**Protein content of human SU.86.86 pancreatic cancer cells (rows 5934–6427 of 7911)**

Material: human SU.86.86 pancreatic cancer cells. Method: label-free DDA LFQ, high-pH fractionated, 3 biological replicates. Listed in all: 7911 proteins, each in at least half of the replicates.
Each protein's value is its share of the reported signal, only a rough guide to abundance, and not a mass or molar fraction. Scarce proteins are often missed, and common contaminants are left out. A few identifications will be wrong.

• YIPF1 [4.3 ppm]
• BPHL [4.3 ppm]
• PTGS1 [4.3 ppm]
• SS18 [4.3 ppm]
• TRAPPC11 [4.3 ppm]
• CDC45 [4.3 ppm]
• FBRS [4.3 ppm]
• WFDC2 [4.3 ppm]
• IFIT5 [4.3 ppm]
• SLC2A10 [4.3 ppm]
• FRA10AC1 [4.3 ppm]
• DGKA [4.3 ppm]
• ABCC8 [4.2 ppm]
• ZMAT2 [4.2 ppm]
• SELENOO [4.2 ppm]
• KDM6A [4.2 ppm]
• PAAF1 [4.2 ppm]
• HVCN1 [4.2 ppm]
• CAMK4 [4.2 ppm]
• RUNX3 [4.2 ppm]
• TMEM222 [4.2 ppm]
• FSAF1 [4.2 ppm]
• FOXO3 [4.2 ppm]
• LRRC7 [4.2 ppm]
• TNRC18 [4.2 ppm]
• HCN4 [4.2 ppm]
• CCDC82 [4.2 ppm]
• PDPK1/PDPK2P [4.2 ppm]
• ZWILCH [4.2 ppm]
• NAV2 [4.2 ppm]
• C19orf53 [4.2 ppm]
• SLC25A29 [4.2 ppm]
• PIK3C3 [4.2 ppm]
• S100P [4.2 ppm]
• OSBPL10 [4.2 ppm]
• PTGR3 [4.2 ppm]
• ZC2HC1A [4.1 ppm]
• GMEB1 [4.1 ppm]
• EPM2AIP1 [4.1 ppm]
• TRMT13 [4.1 ppm]
• CENPT [4.1 ppm]
• ABHD17C [4.1 ppm]
• CARD11 [4.1 ppm]
• NSMCE3 [4.1 ppm]
• CMTM3 [4.1 ppm]
• QPRT [4.1 ppm]
• HS3ST1 [4.1 ppm]
• WBP4 [4.1 ppm]
• ANKRD40 [4.1 ppm]
• B4GALT7 [4.1 ppm]
• RICTOR [4.1 ppm]
• SLC26A2 [4.1 ppm]
• SH3BP1 [4.1 ppm]
• RBM4B [4.1 ppm]
• ZNF787 [4.1 ppm]
• GK5 [4.1 ppm]
• GEMIN2 [4.1 ppm]
• ZDHHC3 [4.1 ppm]
• SMYD3 [4 ppm]
• TSC22D2 [4 ppm]
• HOXB9 [4 ppm]
• TMEM38B [4 ppm]
• PRKAB1 [4 ppm]
• ADO [4 ppm]
• USP25 [4 ppm]
• FAM174B [4 ppm]
• TRIM2 [4 ppm]
• SLC35A3 [4 ppm]
• PRR14 [4 ppm]
• E4F1 [4 ppm]
• SEPHS2 [4 ppm]
• SMAD5 [4 ppm]
• ATF6B [4 ppm]
• CHAC2 [4 ppm]
• NDFIP2 [4 ppm]
• ADA [4 ppm]
• KIF1A [4 ppm]
• AK6 [3.9 ppm]
• SLIT1 [3.9 ppm]
• SLC35A1 [3.9 ppm]
• ARL6 [3.9 ppm]
• IGFBP7 [3.9 ppm]
• RERE [3.9 ppm]
• C1orf52 [3.9 ppm]
• VKORC1 [3.9 ppm]
• SUPT7L [3.9 ppm]
• SORT1 [3.9 ppm]
• CLDN12 [3.9 ppm]
• TMEM238 [3.9 ppm]
• ZNF22 [3.9 ppm]
• PTP4A1 [3.9 ppm]
• ZKSCAN1 [3.9 ppm]
• TUBA1C [3.9 ppm]
• HAUS4 [3.9 ppm]
• BACH1 [3.9 ppm]
• RBCK1 [3.9 ppm]
• TRPS1 [3.9 ppm]
• CXorf38 [3.9 ppm]
• GDF15 [3.9 ppm]
• BTN2A1 [3.9 ppm]
• ACTC1/ACTG2/ACTA2 [3.9 ppm]
• TIPIN [3.9 ppm]
• SDHAF2 [3.9 ppm]
• RTTN [3.9 ppm]
• CXCL6 [3.9 ppm]
• EPN3 [3.9 ppm]
• ACOT11 [3.9 ppm]
• CLK2 [3.9 ppm]
• TANC1 [3.9 ppm]
• PLA2G4A [3.9 ppm]
• SMG5 [3.8 ppm]
• RSAD1 [3.8 ppm]
• GLUD2 [3.8 ppm]
• NTMT1 [3.8 ppm]
• SDHD [3.8 ppm]
• NISCH [3.8 ppm]
• TCF12 [3.8 ppm]
• CNTRL [3.8 ppm]
• FAM133B [3.8 ppm]
• WASHC3 [3.8 ppm]
• MRGBP [3.8 ppm]
• PLEKHF1 [3.8 ppm]
• LCMT1 [3.8 ppm]
• DHDDS [3.8 ppm]
• L3MBTL2 [3.8 ppm]
• FAM118B [3.8 ppm]
• ADISSP [3.8 ppm]
• KLHL22 [3.8 ppm]
• NEB [3.8 ppm]
• PYGO2 [3.8 ppm]
• FTSJ1 [3.8 ppm]
• USP43 [3.8 ppm]
• LRP2 [3.8 ppm]
• SSH1 [3.8 ppm]
• BMP2K [3.8 ppm]
• SLC1A3 [3.8 ppm]
• TDRD7 [3.8 ppm]
• FUNDC2 [3.8 ppm]
• LAMB2 [3.8 ppm]
• BABAM1 [3.8 ppm]
• CYHR1 [3.8 ppm]
• BEND7 [3.7 ppm]
• IDUA [3.7 ppm]
• ZNHIT3 [3.7 ppm]
• NET1 [3.7 ppm]
• AMOTL1 [3.7 ppm]
• KBTBD2 [3.7 ppm]
• AGPAT2 [3.7 ppm]
• CHM [3.7 ppm]
• MTF2 [3.7 ppm]
• AMZ2 [3.7 ppm]
• ORC6 [3.7 ppm]
• ELP2 [3.7 ppm]
• CD68 [3.7 ppm]
• PRMT6 [3.7 ppm]
• POLG2 [3.7 ppm]
• IKBKE [3.7 ppm]
• PNMA2 [3.7 ppm]
• TGFBRAP1 [3.7 ppm]
• INO80C [3.7 ppm]
• TGFB1I1 [3.7 ppm]
• ZNF428 [3.7 ppm]
• RBBP8 [3.7 ppm]
• STAMBPL1 [3.7 ppm]
• DNASE1L1 [3.7 ppm]
• PSD4 [3.7 ppm]
• MRM2 [3.7 ppm]
• DDX11 [3.7 ppm]
• CXXC1 [3.7 ppm]
• ACVR1 [3.7 ppm]
• DENND2D [3.7 ppm]
• CAB39L [3.7 ppm]
• KCMF1 [3.7 ppm]
• CEP152 [3.7 ppm]
• CD69 [3.6 ppm]
• SLC39A8 [3.6 ppm]
• REEP6 [3.6 ppm]
• PSRC1 [3.6 ppm]
• RBSN [3.6 ppm]
• CNST [3.6 ppm]
• EMC6 [3.6 ppm]
• PPP1R11 [3.6 ppm]
• ING3 [3.6 ppm]
• C1orf43 [3.6 ppm]
• MMAA [3.6 ppm]
• SRA1 [3.6 ppm]
• MTFR1L [3.6 ppm]
• PRSS2/PRSS3P2 [3.6 ppm]
• RYBP [3.6 ppm]
• CRLF3 [3.6 ppm]
• KCTD18 [3.6 ppm]
• ALG12 [3.6 ppm]
• CNOT6L [3.6 ppm]
• SYNJ1 [3.6 ppm]
• APBB1 [3.6 ppm]
• ADGRF4 [3.6 ppm]
• USP46 [3.6 ppm]
• DAPP1 [3.6 ppm]
• STK16 [3.6 ppm]
• STEEP1 [3.6 ppm]
• KATNA1 [3.6 ppm]
• TAF1B [3.6 ppm]
• POMP [3.6 ppm]
• ABHD14A [3.6 ppm]
• TFPI [3.6 ppm]
• WDR13 [3.6 ppm]
• ERICH1 [3.6 ppm]
• MPC1 [3.6 ppm]
• TMC4 [3.6 ppm]
• FAM3A [3.6 ppm]
• MCUB [3.6 ppm]
• TTF1 [3.6 ppm]
• GALT [3.5 ppm]
• CLOCK [3.5 ppm]
• ENTPD5 [3.5 ppm]
• DIXDC1 [3.5 ppm]
• RC3H1 [3.5 ppm]
• C6orf120 [3.5 ppm]
• BCL7A [3.5 ppm]
• RAP2A [3.5 ppm]
• PGAP6 [3.5 ppm]
• GMPR2 [3.5 ppm]
• LIN54 [3.5 ppm]
• RABGEF1 [3.5 ppm]
• ATG2A [3.5 ppm]
• NCK2 [3.5 ppm]
• CASP8AP2 [3.5 ppm]
• CDC7 [3.5 ppm]
• SRR [3.5 ppm]
• PPM1L [3.5 ppm]
• NDRG1 [3.5 ppm]
• SLC35F6 [3.5 ppm]
• NEURL4 [3.5 ppm]
• THG1L [3.5 ppm]
• RD3 [3.5 ppm]
• OTULIN [3.5 ppm]
• ZNF574 [3.5 ppm]
• LYSMD3 [3.5 ppm]
• TWNK [3.5 ppm]
• NEXN [3.5 ppm]
• CDYL [3.5 ppm]
• MICA [3.5 ppm]
• GABPB2 [3.5 ppm]
• CLDN4 [3.5 ppm]
• CRACR2A [3.5 ppm]
• ZNF827 [3.5 ppm]
• DAB2 [3.5 ppm]
• CPPED1 [3.5 ppm]
• FBXO27 [3.4 ppm]
• MAP3K7 [3.4 ppm]
• MAZ [3.4 ppm]
• PLEKHG4 [3.4 ppm]
• EDIL3 [3.4 ppm]
• SGMS1 [3.4 ppm]
• RNF167 [3.4 ppm]
• APBB2 [3.4 ppm]
• AKR7A3 [3.4 ppm]
• USP30 [3.4 ppm]
• CBX6 [3.4 ppm]
• PRELID3B [3.4 ppm]
• ZFAND6 [3.4 ppm]
• PPT2 [3.4 ppm]
• GPN1 [3.4 ppm]
• SMC1B [3.4 ppm]
• DUSP23 [3.4 ppm]
• ARL13B [3.4 ppm]
• NAT14 [3.4 ppm]
• APOBEC3C [3.4 ppm]
• IFIT2 [3.4 ppm]
• TBC1D7 [3.4 ppm]
• TYSND1 [3.4 ppm]
• ATG2B [3.4 ppm]
• PUS7L [3.4 ppm]
• CHCHD7 [3.4 ppm]
• TMEM45B [3.4 ppm]
• RBIS [3.4 ppm]
• UBE2B [3.4 ppm]
• GTPBP8 [3.3 ppm]
• CASP9 [3.3 ppm]
• MED25 [3.3 ppm]
• PCGF6 [3.3 ppm]
• COL16A1 [3.3 ppm]
• PAQR7 [3.3 ppm]
• TSC22D4 [3.3 ppm]
• CASP2 [3.3 ppm]
• TFPT [3.3 ppm]
• FAM76B [3.3 ppm]
• PIGQ [3.3 ppm]
• TMEM30B [3.3 ppm]
• MKRN2 [3.3 ppm]
• CELSR1 [3.3 ppm]
• PANK2 [3.3 ppm]
• NFYA [3.3 ppm]
• SEC14L1 [3.3 ppm]
• PAGR1 [3.3 ppm]
• IL1B [3.3 ppm]
• TLE1/TLE4 [3.3 ppm]
• WDR81 [3.3 ppm]
• CTDSP1 [3.3 ppm]
• ELK3 [3.3 ppm]
• GNB1L [3.3 ppm]
• NOCT [3.3 ppm]
• MTCL2 [3.3 ppm]
• FA2H [3.3 ppm]
• TRAPPC9 [3.2 ppm]
• SLC2A6 [3.2 ppm]
• CASP6 [3.2 ppm]
• RMND5A [3.2 ppm]
• SLC35E2B/SLC35E2A [3.2 ppm]
• TRMT10A [3.2 ppm]
• TSPAN18 [3.2 ppm]
• PMEPA1 [3.2 ppm]
• KCTD1 [3.2 ppm]
• LYRM1 [3.2 ppm]
• FAIM [3.2 ppm]
• CABLES1 [3.2 ppm]
• IFT56 [3.2 ppm]
• TRAF2 [3.2 ppm]
• MID1 [3.2 ppm]
• FIRRM [3.2 ppm]
• ARG2 [3.2 ppm]
• CTBS [3.2 ppm]
• PET117 [3.2 ppm]
• TANC2 [3.2 ppm]
• EIF5A2 [3.2 ppm]
• CYTH3 [3.2 ppm]
• CDC42SE2 [3.2 ppm]
• NOVA2 [3.2 ppm]
• PNPLA2 [3.2 ppm]
• SYTL3 [3.2 ppm]
• SPOCK1 [3.2 ppm]
• PTPRZ1 [3.2 ppm]
• GORASP1 [3.2 ppm]
• TXNL4A [3.2 ppm]
• ZNF668 [3.1 ppm]
• JTB [3.1 ppm]
• DNAJC25 [3.1 ppm]
• DEF6 [3.1 ppm]
• USP4 [3.1 ppm]
• TOP3B [3.1 ppm]
• SORBS3 [3.1 ppm]
• TTMP [3.1 ppm]
• CFB [3.1 ppm]
• TLNRD1 [3.1 ppm]
• CTDP1 [3.1 ppm]
• COX18 [3.1 ppm]
• MBIP [3.1 ppm]
• TSEN15 [3.1 ppm]
• CACUL1 [3.1 ppm]
• SMURF1 [3.1 ppm]
• S100A14 [3.1 ppm]
• SLC2A3/SLC2A14 [3.1 ppm]
• SLC35F5 [3.1 ppm]
• NUDT8 [3.1 ppm]
• COL12A1 [3.1 ppm]
• SIKE1 [3.1 ppm]
• SLC39A6 [3.1 ppm]
• KIRREL2 [3.1 ppm]
• AKT1S1 [3.1 ppm]
• POLD4 [3.1 ppm]
• TRPC4AP [3.1 ppm]
• STK25 [3.1 ppm]
• HPSE [3.1 ppm]
• VPS8 [3.1 ppm]
• SCLT1 [3.1 ppm]
• HSPBAP1 [3.1 ppm]
• PKD2 [3.1 ppm]
• CHCHD5 [3.1 ppm]
• ELMO1 [3 ppm]
• SLPI [3 ppm]
• ZFAND1 [3 ppm]
• CSRP2 [3 ppm]
• MAPDA [3 ppm]
• NR2C1 [3 ppm]
• PMM1 [3 ppm]
• THUMPD2 [3 ppm]
• C5orf24 [3 ppm]
• POLR3G [3 ppm]
• ANGEL2 [3 ppm]
• CIAO2B [3 ppm]
• SARAF [3 ppm]
• CDC34 [3 ppm]
• CENPO [3 ppm]
• HDAC9 [3 ppm]
• MAPKAPK3 [3 ppm]
• TIMP2 [3 ppm]
• CYB561 [3 ppm]
• LRFN3 [3 ppm]
• NR3C1 [3 ppm]
• C1D [3 ppm]
• GGPS1 [3 ppm]
• SH2D3A [3 ppm]
• FLVCR1 [3 ppm]
• CCDC85C [3 ppm]
• MED22 [3 ppm]
• SIAE [3 ppm]
• POMT2 [3 ppm]
• THAP11 [3 ppm]
• ARAP2 [3 ppm]
• BSPRY [3 ppm]
• BAZ2B [3 ppm]
• RNF6 [3 ppm]
• OARD1 [2.9 ppm]
• KANK2 [2.9 ppm]
• PCGF5 [2.9 ppm]
• POLE4 [2.9 ppm]
• NFIA [2.9 ppm]
• LGALSL [2.9 ppm]
• GINM1 [2.9 ppm]
• USP54 [2.9 ppm]
• SLC66A3 [2.9 ppm]
• VAMP5 [2.9 ppm]
• PRDM2 [2.9 ppm]
• TMEM9 [2.9 ppm]
• FLI1 [2.9 ppm]
• METAP1D [2.9 ppm]
• MOCS2 [2.9 ppm]
• CYSTM1 [2.9 ppm]
• TCEA3 [2.9 ppm]
• MZT2B [2.9 ppm]
• TMEM120B [2.9 ppm]
• COL22A1 [2.9 ppm]
• DAPK1 [2.9 ppm]
• CMTR2 [2.9 ppm]
• CAMSAP1 [2.9 ppm]
• SLC25A33 [2.9 ppm]
• TMEM63B [2.9 ppm]
• FEM1B [2.9 ppm]
• ITPK1 [2.9 ppm]
• GCFC2 [2.9 ppm]
• DDO [2.9 ppm]
• ZNRF2 [2.9 ppm]
• FOXA1 [2.9 ppm]
• CEP192 [2.9 ppm]
• ATP2B3 [2.9 ppm]
• APOBEC3F [2.9 ppm]
• CIC [2.9 ppm]
• AEBP2 [2.9 ppm]
• KATNB1 [2.9 ppm]
• PLA2G12A [2.9 ppm]
• TSEN2 [2.9 ppm]
• SLC12A8 [2.8 ppm]
• HOXB7 [2.8 ppm]
• ENOSF1 [2.8 ppm]
• C6orf89 [2.8 ppm]
• KMT2C [2.8 ppm]
• GAN [2.8 ppm]
• THEM4 [2.8 ppm]
• ZCCHC4 [2.8 ppm]
• NAB2 [2.8 ppm]
• MCOLN3 [2.8 ppm]
• NSD1 [2.8 ppm]
• RUNDC1 [2.8 ppm]
• RELCH [2.8 ppm]
• GJC1 [2.8 ppm]
• UXT [2.8 ppm]
• CDCA7L [2.8 ppm]
• DENND11 [2.8 ppm]
• VPS13B [2.8 ppm]
• GABARAP [2.8 ppm]
• TMEM135 [2.8 ppm]
• ZBTB8OS [2.8 ppm]
• COMMD10 [2.8 ppm]
• INHBA [2.8 ppm]
• SCNN1A [2.8 ppm]
• CMC4 [2.8 ppm]
• PARVB [2.8 ppm]
• SLC66A1 [2.8 ppm]
• DRAM2 [2.8 ppm]
• TANK [2.8 ppm]
• BLOC1S1 [2.8 ppm]
• PARG [2.8 ppm]
• CA13 [2.8 ppm]
• BRPF1 [2.8 ppm]
• NMT2 [2.8 ppm]
• NDUFB8 [2.8 ppm]
• PRCP [2.8 ppm]
• FARS2 [2.8 ppm]
• ETFRF1 [2.8 ppm]
• COL6A2 [2.8 ppm]
• ARHGAP11A [2.8 ppm]
• ZMIZ1 [2.8 ppm]
• ELP4 [2.8 ppm]
• CARD10 [2.8 ppm]
• TMEM161A [2.7 ppm]
• TLCD3A [2.7 ppm]
• HYCC2 [2.7 ppm]
• SLC9A7 [2.7 ppm]
• MIF4GD [2.7 ppm]
• MBTPS1 [2.7 ppm]
• SYS1 [2.7 ppm]
• NAAA [2.7 ppm]
• PHACTR2 [2.7 ppm]
• TIMM21 [2.7 ppm]